**Glutarylcarnitine**

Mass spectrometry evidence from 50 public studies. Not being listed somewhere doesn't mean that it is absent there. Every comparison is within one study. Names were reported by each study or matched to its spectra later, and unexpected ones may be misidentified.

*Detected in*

blood plasma (Homo sapiens)	6 studies
blood serum (Homo sapiens)	4 studies
blood serum (Mus musculus)	4 studies
liver (Mus musculus)	4 studies
urine (Homo sapiens)	3 studies
feces (Mus musculus)	3 studies
larva (Danio rerio)	2 studies
feces (Homo sapiens)	2 studies
brain (Mus musculus)	2 studies
CD8 T cells (Mus musculus)	2 studies
soleus muscle (Mus musculus)	2 studies
heart (Mus musculus)	2 studies
kidney (Mus musculus)	2 studies
scalp (Homo sapiens)	1 study
glioma neurospheres (Homo sapiens)	1 study
liver (Homo sapiens)	1 study
fibroblasts (Homo sapiens)	1 study
cerebrospinal fluid (Homo sapiens)	1 study
HOG cells (Homo sapiens)	1 study
blood (Homo sapiens)	1 study
neutrophils (Homo sapiens)	1 study
left ventricle (Homo sapiens)	1 study
IMR-90 cells (Homo sapiens)	1 study
clear cell renal cell carcinoma (Homo sapiens)	1 study
kidney (Homo sapiens)	1 study
cecal contents (Mus musculus)	1 study
cecal contents (Mus musculus with Clostridioides difficile)	1 study
lung (Mus musculus)	1 study
blood plasma (Mus musculus)	1 study
skeletal muscle (Mus musculus)	1 study
soft tissue sarcoma (Mus musculus)	1 study
small intestine (Mus musculus)	1 study
feces (Mus musculus with Limosilactobacillus reuteri)	1 study
extensor digitorum longus muscle (Mus musculus)	1 study
blood plasma (Rattus norvegicus)	1 study
tadpole (Xenopus tropicalis)	1 study
whole tadpole (Xenopus tropicalis)	1 study

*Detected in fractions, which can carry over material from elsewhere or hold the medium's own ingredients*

kidney interstitial fluid, interstitial fluid (Mus musculus)	1 study
liver interstitial fluid, interstitial fluid (Mus musculus)	1 study

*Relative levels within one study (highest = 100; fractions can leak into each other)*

Mus musculus: liver 100, kidney 54, lung 2, heart 1
Mus musculus: liver interstitial fluid interstitial fluid 100, kidney interstitial fluid interstitial fluid 33, lung interstitial fluid interstitial fluid 2, heart interstitial fluid interstitial fluid 1

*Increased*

graft-versus-host disease vs control [CD8 T cells purified from mice 7 days after bone marrow transplantation]: 4.9-fold (n=3)
LPS (3 mg/kg, 18 h) vs sham control [hearts of young adult (10-week-old) male C57BL/6J mice]: 3.3-fold (n=6)
prenatal rapamycin vs vehicle in Tsc1 knockout [kidneys of newborn (P0) mice]: 4.1-fold (n=5)

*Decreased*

30 h after C. difficile challenge vs before challenge [cecal content of cefoperazone-treated adult C57BL/6 mice]: 5.9-fold (n=7)
TB-peptide after LPS vs LPS alone (3 mg/kg LPS, 18 h) [hearts of young adult (10-week-old) male C57BL/6J mice]: 1.6-fold (n=6)
nephron progenitor Tsc1 knockout vs wild type, both vehicle [kidneys of newborn (P0) mice]: 2.3-fold (n=7)
CID661578 (10 µM, 24 h) vs DMSO [whole 5 dpf zebrafish larvae (pools of 10)]: 2.4-fold (n=6)
ndufs2-/- vs wild type [whole 7-day-old zebrafish larvae]: 100-fold (n=3)
high-fat diet with 1.5% BHA vs high-fat diet alone [liver of adult male and female C57BL/6J mice]: 3.3-fold (n=14)
ozone vs air, both on control water [lung tissue of adult male C57BL/6J mice]: 1.7-fold (n=8)

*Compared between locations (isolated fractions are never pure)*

ccRCC tumour vs adjacent normal kidney, both sampled intraoperatively in vivo [Homo sapiens]: 5.2-fold lower (n=5)
galea vs brain, day 3 post-infection [Mus musculus tissue homogenate supernatant]: 2.9-fold lower (n=5)
kidney vs heart [Mus musculus]: 54-fold higher (n=8)
kidney vs heart interstitial fluid [Mus musculus interstitial fluid]: 23-fold higher (n=8)
liver vs heart [Mus musculus]: 120-fold higher (n=8)
liver vs heart interstitial fluid [Mus musculus interstitial fluid]: 63-fold higher (n=8)
lung vs heart [Mus musculus]: 2.2-fold higher (n=7)
lung vs heart interstitial fluid [Mus musculus interstitial fluid]: 2.1-fold higher (n=8)